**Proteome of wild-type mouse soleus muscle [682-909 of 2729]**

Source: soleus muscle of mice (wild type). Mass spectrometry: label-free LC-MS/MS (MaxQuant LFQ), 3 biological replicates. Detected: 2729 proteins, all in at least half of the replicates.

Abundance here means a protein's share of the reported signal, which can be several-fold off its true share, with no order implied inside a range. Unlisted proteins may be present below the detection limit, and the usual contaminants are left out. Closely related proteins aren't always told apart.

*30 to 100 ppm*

| symbol | protein id | description |
| --- | --- | --- |
| Acaa1a/Acaa1b | Q921H8 | 3-ketoacyl-CoA thiolase A, peroxisomal |
| Acad9 | Q8JZN5 | Complex I assembly factor ACAD9, mitochondrial |
| Acot9/Acot10 | Q9R0X4 | Acyl-coenzyme A thioesterase 9, mitochondrial |
| Acox1 | Q9R0H0 | Peroxisomal acyl-coenzyme A oxidase 1 |
| Actn3 | O88990 | Alpha-actinin-3 |
| Acy1 | Q99JW2 | Aminoacylase-1 |
| Afg3l2 | Q8JZQ2 | Mitochondrial inner membrane m-AAA protease component AFG3L2 |
| Ak3 | Q9WTP7 | GTP:AMP phosphotransferase AK3, mitochondrial |
| Aldh5a1 | Q8BWF0 | Succinate-semialdehyde dehydrogenase, mitochondrial |
| Aldh7a1 | Q9DBF1 | Alpha-aminoadipic semialdehyde dehydrogenase |
| Ap1b1 | O35643 | AP-1 complex subunit beta-1 |
| Apeh | Q8R146 | Acylamino-acid-releasing enzyme |
| Apoo | Q9DCZ4 | MICOS complex subunit Mic26 |
| Apool | Q78IK4 | MICOS complex subunit Mic27 |
| Aprt | P08030 | Adenine phosphoribosyltransferase |
| Armt1 | A6H630 | Damage-control phosphatase ARMT1 |
| As3mt | Q91WU5 | Arsenite methyltransferase |
| Aspn | Q99MQ4 | Asporin |
| Atox1 | O08997 | Copper transport protein ATOX1 |
| Bckdhb | Q6P3A8 | 2-oxoisovalerate dehydrogenase subunit beta, mitochondrial |
| Bckdk | O55028 | Branched-chain alpha-ketoacid dehydrogenase kinase |
| Bcl2l13 | P59017 | Bcl-2-like protein 13 |
| Blvra | Q9CY64 | Biliverdin reductase A |
| Bola3 | Q8CEI1 | BolA-like protein 3 |
| Bpgm | P15327 | Bisphosphoglycerate mutase |
| Bsg | P18572 | Basigin |
| Bzw2 | Q91VK1 | eIF5-mimic protein 1 |
| Cacna1s | Q02789 | Voltage-dependent L-type calcium channel subunit alpha-1S |
| Cacnb1 | Q8R3Z5 | Voltage-dependent L-type calcium channel subunit beta-1 |
| Calu | O35887 | Calumenin |
| Camk2b | P28652 | Calcium/calmodulin-dependent protein kinase type II subunit beta |
| Canx | P35564 | Calnexin |
| Capn3 | Q64691 | Calpain-3 |
| Carnmt1 | Q80UY1 | Carnosine N-methyltransferase |
| Cdc42 | P60766 | Cell division control protein 42 homolog |
| Chchd3 | Q9CRB9 | MICOS complex subunit Mic19 |
| Clic4 | Q9QYB1 | Chloride intracellular channel protein 4 |
| Cluh | Q5SW19 | Clustered mitochondria protein homolog |
| Cmbl | Q8R1G2 | Carboxymethylenebutenolidase homolog |
| Cmpk1 | Q9DBP5 | UMP-CMP kinase |
| Cops3 | O88543 | COP9 signalosome complex subunit 3 |
| Cops6 | O88545 | COP9 signalosome complex subunit 6 |
| Crk | Q64010 | Adapter molecule crk |
| Cstb | Q62426 | Cystatin-B |
| Ctbp1 | O88712 | C-terminal-binding protein 1 |
| Ctps1 | P70698 | CTP synthase 1 |
| Cuta | Q9CQ89 | Protein CutA |
| Cutc | Q9D8X1 | Copper homeostasis protein cutC homolog |
| Cyb5a | P56395 | Cytochrome b5 |
| Cyb5r1 | Q9DB73 | NADH-cytochrome b5 reductase 1 |
| D2hgdh | Q8CIM3 | D-2-hydroxyglutarate dehydrogenase, mitochondrial |
| Dctn2 | Q99KJ8 | Dynactin subunit 2 |
| Ddx39b | Q9Z1N5 | Spliceosome RNA helicase Ddx39b |
| Dffa | O54786 | DNA fragmentation factor subunit alpha |
| Dhrs11 | Q3U0B3 | Dehydrogenase/reductase SDR family member 11 |
| Dst | Q91ZU6 | Dystonin |
| Dstn | Q9R0P5 | Destrin |
| Eci2 | Q9WUR2 | Enoyl-CoA delta isomerase 2 |
| Ecpas | Q6PDI5 | Proteasome adapter and scaffold protein ECM29 |
| Eef1b | O70251 | Elongation factor 1-beta |
| Ehbp1l1 | Q99MS7 | EH domain-binding protein 1-like protein 1 |
| Eif3a | P23116 | Eukaryotic translation initiation factor 3 subunit A |
| Eif3j2/Eif3j1 | Q66JS6 | Eukaryotic translation initiation factor 3 subunit J-B |
| Eif4b | Q8BGD9 | Eukaryotic translation initiation factor 4B |
| Eif4g1 | Q6NZJ6 | Eukaryotic translation initiation factor 4 gamma 1 |
| Eloc | P83940 | Elongin-C |
| Eml2 | Q7TNG5 | Echinoderm microtubule-associated protein-like 2 |
| Eno2 | P17183 | Gamma-enolase |
| Epdr1 | Q99M71 | Mammalian ependymin-related protein 1 |
| Erp44 | Q9D1Q6 | Endoplasmic reticulum resident protein 44 |
| Ethe1 | Q9DCM0 | Persulfide dioxygenase ETHE1, mitochondrial |
| Fabp5 | Q05816 | Fatty acid-binding protein 5 |
| Fahd1 | Q8R0F8 | Oxaloacetate tautomerase FAHD1, mitochondrial |
| Fam162a | Q9D6U8 | Protein FAM162A |
| Fam210a | Q8BGY7 | Protein FAM210A |
| Fech | P22315 | Ferrochelatase, mitochondrial |
| Fundc2 | Q9D6K8 | FUN14 domain-containing protein 2 |
| Ganab | Q8BHN3 | Neutral alpha-glucosidase AB |
| Gc | P21614 | Vitamin D-binding protein |
| Gda | Q9R111 | Guanine deaminase |
| Get3 | O54984 | ATPase GET3 |
| Gfm1 | Q8K0D5 | Elongation factor G, mitochondrial |
| Gnai2 | P08752 | Guanine nucleotide-binding protein G(i) subunit alpha-2 |
| Gpd1l | Q3ULJ0 | Glycerol-3-phosphate dehydrogenase 1-like protein |
| Gphn | A0JNY3 | Gephyrin |
| Gpx3 | P46412 | Glutathione peroxidase 3 |
| Grb2 | Q60631 | Growth factor receptor-bound protein 2 |
| Gspt1 | Q8R050 | Eukaryotic peptide chain release factor GTP-binding subunit ERF3A |
| H2ac12/H2aj/H2ac15/… | Q8CGP6 | Histone H2A type 1-H |
| Hdgf | P51859 | Hepatoma-derived growth factor |
| Hdhd5 | Q91WM2 | Haloacid dehalogenase-like hydrolase domain-containing 5 |
| Hmgb1 | P63158 | High mobility group protein B1 |
| Hnrnpa1 | P49312 | Heterogeneous nuclear ribonucleoprotein A1 |
| Hnrnpab | Q99020 | Heterogeneous nuclear ribonucleoprotein A/B |
| Hnrnph1 | O35737 | Heterogeneous nuclear ribonucleoprotein H |
| Hnrnpl | Q8R081 | Heterogeneous nuclear ribonucleoprotein L |
| Hnrnpu | Q8VEK3 | Heterogeneous nuclear ribonucleoprotein U |
| Hp | Q61646 | Haptoglobin |
| Hspb3 | Q9QZ57 | Heat shock protein beta-3 |
| Hyou1 | Q9JKR6 | Hypoxia up-regulated protein 1 |
| Iars1 | Q8BU30 | Isoleucine--tRNA ligase, cytoplasmic |
| Igha | P01878 | Ig alpha chain C region |
| Ilf3 | Q9Z1X4 | Interleukin enhancer-binding factor 3 |
| Isoc1 | Q91V64 | Isochorismatase domain-containing protein 1 |
| Itih3 | Q61704 | Inter-alpha-trypsin inhibitor heavy chain H3 |
| Itpa | Q9D892 | Inosine triphosphate pyrophosphatase |
| Kars1 | Q99MN1 | Lysine--tRNA ligase |
| Klhl31 | Q8BWA5 | Kelch-like protein 31 |
| Kpna3 | O35344 | Importin subunit alpha-4 |
| Kyat3 | Q71RI9 | Kynurenine--oxoglutarate transaminase 3 |
| L2hgdh | Q91YP0 | L-2-hydroxyglutarate dehydrogenase, mitochondrial |
| Lars1 | Q8BMJ2 | Leucine--tRNA ligase, cytoplasmic |
| Lrrc20 | Q8CI70 | Leucine-rich repeat-containing protein 20 |
| Lypla2 | Q9WTL7 | Acyl-protein thioesterase 2 |
| Macf1 | Q9QXZ0 | Microtubule-actin cross-linking factor 1, isoforms 1/2/3/4 |
| Map2k6 | P70236 | Dual specificity mitogen-activated protein kinase kinase 6 |
| Mat2a | Q3THS6 | S-adenosylmethionine synthase isoform type-2 |
| Mavs | Q8VCF0 | Mitochondrial antiviral-signaling protein |
| Mcee | Q9D1I5 | Methylmalonyl-CoA epimerase, mitochondrial |
| Mcts1 | Q9DB27 | Malignant T-cell-amplified sequence 1 |
| Mdp1 | Q9D967 | Magnesium-dependent phosphatase 1 |
| Mfap4 | Q9D1H9 | Microfibril-associated glycoprotein 4 |
| Mfap5 | Q9QZJ6 | Microfibrillar-associated protein 5 |
| Mgll | O35678 | Monoglyceride lipase |
| Mpz | P27573 | Myelin protein P0 |
| Mrpl12 | Q9DB15 | Large ribosomal subunit protein bL12m |
| Mtch2 | Q791V5 | Mitochondrial carrier homolog 2 |
| Mthfd1 | Q922D8 | C-1-tetrahydrofolate synthase, cytoplasmic |
| Mtnd4 | P03911 | NADH-ubiquinone oxidoreductase chain 4 |
| Mtpn | P62774 | Myotrophin |
| Mylk | Q6PDN3 | Myosin light chain kinase, smooth muscle |
| Myoc | O70624 | Myocilin |
| Myoz2 | Q9JJW5 | Myozenin-2 |
| Nap1l4 | Q78ZA7 | Nucleosome assembly protein 1-like 4 |
| Naxd | Q9CZ42 | ATP-dependent (S)-NAD(P)H-hydrate dehydratase |
| Nceh1 | Q8BLF1 | Neutral cholesterol ester hydrolase 1 |
| Ndufa11 | Q9D8B4 | NADH dehydrogenase [ubiquinone] 1 alpha subcomplex subunit 11 |
| Ndufb11 | O09111 | NADH dehydrogenase [ubiquinone] 1 beta subcomplex subunit 11, mitochondrial |
| Ndufb3 | Q9CQZ6 | NADH dehydrogenase [ubiquinone] 1 beta subcomplex subunit 3 |
| Ndufb7 | Q9CR61 | NADH dehydrogenase [ubiquinone] 1 beta subcomplex subunit 7 |
| Ndufv3 | Q3U422 | NADH:ubiquinone oxidoreductase core subunit V3 |
| Nedd8 | P29595 | Ubiquitin-like protein NEDD8 |
| Nit2 | Q9JHW2 | Omega-amidase NIT2 |
| Nucb1 | Q02819 | Nucleobindin-1 |
| Nudt2 | P56380 | Bis(5'-nucleosyl)-tetraphosphatase [asymmetrical] |
| Osbp | Q3B7Z2 | Oxysterol-binding protein 1 |
| Osbpl1a | Q91XL9 | Oxysterol-binding protein-related protein 1 |
| Oxsr1 | Q6P9R2 | Serine/threonine-protein kinase OSR1 |
| Pank4 | Q80YV4 | 4'-phosphopantetheine phosphatase |
| Pdcd5 | P56812 | Programmed cell death protein 5 |
| Pdk1 | Q8BFP9 | [Pyruvate dehydrogenase (acetyl-transferring)] kinase isozyme 1, mitochondrial |
| Pdk4 | O70571 | [Pyruvate dehydrogenase (acetyl-transferring)] kinase isozyme 4, mitochondrial |
| Pdxk | Q8K183 | Pyridoxal kinase |
| Pfkfb1 | P70266 | 6-phosphofructo-2-kinase/fructose-2,6-bisphosphatase 1 |
| Plaa | P27612 | Phospholipase A-2-activating protein |
| Plin1 | Q8CGN5 | Perilipin-1 |
| Pls3 | Q99K51 | Plastin-3 |
| Pmpca | Q9DC61 | Mitochondrial-processing peptidase subunit alpha |
| Pnp | P23492 | Purine nucleoside phosphorylase |
| Ppp1r12b | Q8BG95 | Protein phosphatase 1 regulatory subunit 12B |
| Ppp2r2a | Q6P1F6 | Serine/threonine-protein phosphatase 2A 55 kDa regulatory subunit B alpha isoform |
| Ppp5c | Q60676 | Serine/threonine-protein phosphatase 5 |
| Prps1l1 | Q8C5R8 | ribose-phosphate diphosphokinase |
| Prxl2b | Q9DB60 | Prostamide/prostaglandin F synthase |
| Psmd4 | O35226 | 26S proteasome non-ATPase regulatory subunit 4 |
| Psmd8 | Q9CX56 | 26S proteasome non-ATPase regulatory subunit 8 |
| Psme2 | P97372 | Proteasome activator complex subunit 2 |
| Ptges2 | Q8BWM0 | Prostaglandin E synthase 2 |
| Ptpa | P58389 | Serine/threonine-protein phosphatase 2A activator |
| Qars1 | Q8BML9 | Glutamine--tRNA ligase |
| Rab14 | Q91V41 | Ras-related protein Rab-14 |
| Rab2a/Rab2b | P53994 | Ras-related protein Rab-2A |
| Rab6a/Rab6b | P35279 | Ras-related protein Rab-6A |
| Rab7a | P51150 | Ras-related protein Rab-7a |
| Rap1a | P62835 | Ras-related protein Rap-1A |
| Rap1gds1 | E9Q912 | Rap1 GTPase-GDP dissociation stimulator 1 |
| Rbm3 | O89086 | RNA-binding protein 3 |
| Rmdn1 | Q9DCV4 | Regulator of microtubule dynamics protein 1 |
| Rnpep | Q8VCT3 | Aminopeptidase B |
| Rplp1 | P47955 | Large ribosomal subunit protein P1 |
| Rps3a | P97351 | Small ribosomal subunit protein eS1 |
| Rpsa | P14206 | Small ribosomal subunit protein uS2 |
| Rras | P10833 | Ras-related protein R-Ras |
| Rtn4ip1 | Q924D0 | NAD(P)H oxidoreductase RTN4IP1, mitochondrial |
| Sars1 | P26638 | Serine--tRNA ligase, cytoplasmic |
| Sccpdh | Q8R127 | Saccharopine dehydrogenase-like oxidoreductase |
| Sdhc | Q9CZB0 | Succinate dehydrogenase cytochrome b560 subunit, mitochondrial |
| Serpinf2 | Q61247 | Alpha-2-antiplasmin |
| Slc25a20 | Q9Z2Z6 | Mitochondrial carnitine/acylcarnitine carrier protein |
| Slc25a5 | P51881 | ADP/ATP translocase 2 |
| Slirp | Q9D8T7 | SRA stem-loop-interacting RNA-binding protein, mitochondrial |
| Slmap | Q3URD3 | Sarcolemmal membrane-associated protein |
| Snta1 | Q61234 | Alpha-1-syntrophin |
| Sod1 | P08228 | Superoxide dismutase [Cu-Zn] |
| Spag9 | Q58A65 | C-Jun-amino-terminal kinase-interacting protein 4 |
| Spryd4 | Q91WK1 | SPRY domain-containing protein 4 |
| Strap | Q9Z1Z2 | Serine-threonine kinase receptor-associated protein |
| Sugt1 | Q9CX34 | Protein SGT1 homolog |
| Syncrip | Q7TMK9 | Heterogeneous nuclear ribonucleoprotein Q |
| Synj2bp | Q9D6K5 | Synaptojanin-2-binding protein |
| Synpo2 | Q91YE8 | Synaptopodin-2 |
| Synpo2l | Q8BWB1 | Synaptopodin 2-like protein |
| Sypl2 | O89104 | Synaptophysin-like protein 2 |
| Tacc2 | E9Q8T1 | Transforming, acidic coiled-coil containing protein 2 |
| Taco1 | Q8K0Z7 | Translational activator of cytochrome c oxidase 1 |
| Tars1 | Q9D0R2 | Threonine--tRNA ligase 1, cytoplasmic |
| Thbs4 | Q9Z1T2 | Thrombospondin-4 |
| Thop1 | Q8C1A5 | Thimet oligopeptidase |
| Tigar | Q8BZA9 | Fructose-2,6-bisphosphatase TIGAR |
| Timm44 | O35857 | Mitochondrial import inner membrane translocase subunit TIM44 |
| Tln2 | Q71LX4 | Talin-2 |
| Tmem38a | Q3TMP8 | Trimeric intracellular cation channel type A |
| Tpd52l2 | Q9CYZ2 | Tumor protein D54 |
| Tsfm | Q9CZR8 | Elongation factor Ts, mitochondrial |
| Tsn | Q62348 | Translin |
| Tst | P52196 | Thiosulfate sulfurtransferase |
| Tuba1b | P05213 | Tubulin alpha-1B chain |
| Txnl1 | Q8CDN6 | Thioredoxin-like protein 1 |
| Ube2d2 | P62838 | Ubiquitin-conjugating enzyme E2 D2 |
| Ube2k | P61087 | Ubiquitin-conjugating enzyme E2 K |
| Ube2m | P61082 | NEDD8-conjugating enzyme Ubc12 |
| Ube2v1 | Q9CZY3 | Ubiquitin-conjugating enzyme E2 variant 1 |
| Uchl1 | Q9R0P9 | Ubiquitin carboxyl-terminal hydrolase isozyme L1 |
| Usp47 | Q8BY87 | Ubiquitin carboxyl-terminal hydrolase 47 |
| Vars1 | Q9Z1Q9 | Valine--tRNA ligase |
| Vat1 | Q62465 | Synaptic vesicle membrane protein VAT-1 homolog |
| Xpnpep1 | Q6P1B1 | Xaa-Pro aminopeptidase 1 |
| Yars1 | Q91WQ3 | Tyrosine--tRNA ligase, cytoplasmic |